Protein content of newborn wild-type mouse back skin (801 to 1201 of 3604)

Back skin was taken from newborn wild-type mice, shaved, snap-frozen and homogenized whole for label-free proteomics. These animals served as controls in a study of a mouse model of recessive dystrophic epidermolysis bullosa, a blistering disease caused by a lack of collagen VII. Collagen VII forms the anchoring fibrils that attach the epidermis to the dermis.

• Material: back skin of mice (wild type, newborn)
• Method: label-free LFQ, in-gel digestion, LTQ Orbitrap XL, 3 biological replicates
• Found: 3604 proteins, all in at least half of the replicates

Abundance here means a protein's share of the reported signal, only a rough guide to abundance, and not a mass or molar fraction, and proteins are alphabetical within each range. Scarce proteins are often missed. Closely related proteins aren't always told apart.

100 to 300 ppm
• Abce1
• Abcf1
• Acads
• Acat2
• Adh1
• Adipoq
• Ahsa1
• Aimp1
• Ak3
• Akap12
• Aldh18a1
• Aldh4a1
• Aldh6a1
• Anp32e
• Anxa7
• Ap2a1
• Api5
• Apool
• Aprt
• Arf5
• Arhgap1
• Arpc5
• Ass1
• Atp5mg
• Atp6v1e1
• Banf1
• Basp1
• Bcat2
• Blvrb
• Bzw1
• C1qbp
• Cacybp
• Cald1
• Capg
• Capn2
• Capns1
• Capza1
• Casq2
• Cavin2
• Cbr3
• Cdc37
• Cdc5l
• Cdh1
• Cdk1
• Clic3
• Cndp2
• Col5a1
• Col7a1
• Copg2
• Cops4
• Cops8
• Copz1
• Coro1b
• Coro1c
• Cotl1
• Cox5b
• Cox6a1
• Cox7a2
• Cpt2
• Csnk2a1
• Cspg4
• Cstb
• Cstdc6
• Ctnnd1
• Ctsa
• Cttn
• Cycs
• Dctn2
• Dnaja2
• Dop1b
• Dpt
• Dsg1a
• Dync1i2
• Dynll1
• Efl1
• Ehbp1l1
• Ehd4
• Eif1
• Eif2b5
• Eif3g
• Eif3h
• Eif3i
• Eif4b
• Eif4e
• Eif6
• Elob
• Emilin1
• Epb41l2
• Esd
• Etfdh
• FAM120A
• Fam25a
• Fermt2
• Fis1
• Fkbp10
• Fkbp3
• Fkbp4
• Gatd3
• Gc
• Ggct
• Gltp
• Glul
• Gnas
• Gsdma
• Gspt1
• Hbb-y
• Hdac2
• Hdgf
• Hibadh
• Higd1a
• Hk2
• Hnrnpr
• Hp
• Hprt1
• Hsd17b4
• Hsph1
• Iars1
• Iars2
• Igf2bp3
• Igkc
• Ilf2
• Ilf3
• Impdh2
• Ipo7
• Ipo9
• Itgb1
• Itih2
• Kctd12
• Khdrbs1
• Krt6b
• Krtap13
• Ktn1
• Lama2
• Lasp1
• Lcp1
• Lman2
• Lrp1
• Lrrc17
• Ly6d
• Magoh/Magohb
• Man2a1
• Mapk1
• Mars1
• Mcam
• Mcm2
• Mcm5
• Mcpt4
• Mest
• Mlec
• Mogs
• Mrc1
• Mta2
• Mtatp8
• Mtch2
• Mthfd1l
• Mtpn
• Myl3
• Myo1b
• Myom3
• Naa15
• Nasp
• Ncam1
• Nccrp1
• Ndrg2
• Ndufa2
• Ndufa6
• Ndufb10
• Ndufb11
• Ndufb4
• Ndufb5
• Ndufs2
• Ndufv2
• Nes
• Nid2
• Nme1
• Nop56
• Nop58
• Nrdc
• Nsun2
• Nt5e
• Nub1
• Nudc
• Nudt21
• Ostf1
• Pafah1b3
• Paics
• Parp1
• Pdcd6
• Pdlim1
• Pdlim5
• Pfkl
• Pgrmc1
• Picalm
• Pitrm1
• Plg
• Plod1
• Por
• Prkaca
• Prkar1a
• Prmt1
• Prpf19
• Psmd14
• Psmd6
• Psmd7
• Psmd8
• Ptgfrn
• Ptgr1
• Pycard
• Rab18
• Rab5a
• Rad23b
• Raly
• Rbm14
• Rcc2
• Rnpep
• Rps28
• Rps6ka3
• Rrm1
• Rtcb
• Ruvbl1
• Ruvbl2
• S100a16
• Sae1
• Sars1
• Scp2
• Sec22b
• Septin9
• Serpina1e
• Serpinc1
• Serpinf2
• Sf3b2
• Sh3bgrl3
• Smarca5
• Smc2
• Snrpa1
• Snrpb/Snrpn
• Snrpd2
• Snrpd3
• Snrpe
• Snx3
• Spr
• Sptbn2
• Srm
• Srrt
• Srsf6
• Ssb
• Ssr1
• Ssr4
• Ssrp1
• Stmn1
• Strap
• Stt3a
• Suclg1
• Sun2
• Tecr
• Tgm1
• Thrap3
• Tmed9
• Tmod3
• Tnpo1
• Tomm22
• Tomm70
• Tpd52l2
• Tppp3
• Tra2b
• Trim72
• Tsn
• Tuba4a
• Txn
• Txndc12
• Txnl1
• U2af1
• Uba2
• Ube2i
• Ubtf
• Ufm1
• Ugdh
• Uqcr10
• Uqcrb
• Uqcrq
• Utrn
• Vamp3
• Vapa
• Vcan
• Vwa5a
• Xpnpep1

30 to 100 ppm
• Aacs
• Acaca
• Acp1
• Actl6a
• Add3
• Adh5
• Adsl
• Aifm1
• Aldh3b2
• Ap1g1
• Apex1
• Apmap
• Apoa2
• Aqp1
• Arpc1b
• Atl3
• Atp2b4
• Atp5mk
• Bcam
• Ccar2
• Chchd3
• Cnpy2
• Cops3
• Coq9
• Csde1
• Csrp1
• Ctps1
• Dad1
• Dbn1
• Dbnl
• Dcps
• Ddah2
• Dynlrb1
• Ech1
• Efhd2
• Eif3d
• Eif4g2
• Emd
• Emilin2
• Erlin2
• Erp44
• Farsa
• Fau
• Fkbp9
• Gcat
• Ggh
• Gm2a
• Gstm5
• Gstz1
• Hibch
• Hmox1
• Idh3g
• Idi1
• Igf2r
• Itga6
• Ivd
• Krt18
• Krt72
• Letm1
• Mat2a
• Me1
• Mgst1
• Mtap
• Ndufb8
• Nucb1
• Opa1
• Pafah1b2
• Pcyox1
• Plod3
• Ppp1r7
• Ppp2ca/Ppp2cb
• Prpf6
• Psmb7
• Ptpa
• Puf60
• Purb
• Qdpr
• Rangap1
• Rbp4
• Rhog
• Rpl29
• S100a6
• Samhd1
• Sarnp
• Sec23ip
• Sec24d
• Sec61a1
• Selenbp1/Selenbp2
• Sf1
• Sfxn1
• Sfxn3
• Skp1
• Slc25a10
• Slc4a1
• Smc4
• Snrnp70
• Snrpa
• Snrpb2
• Snrpf
• Snx5
• Srp72
• Stfa2
• Sub1
• Sult2b1
• Tbcb
• Tfrc
• Them5
• Timm8a1
• Tmem43
• Tnc
• Tpsb2
• Twf1
• Uchl3/Uchl4
• Unc45b
• Yars1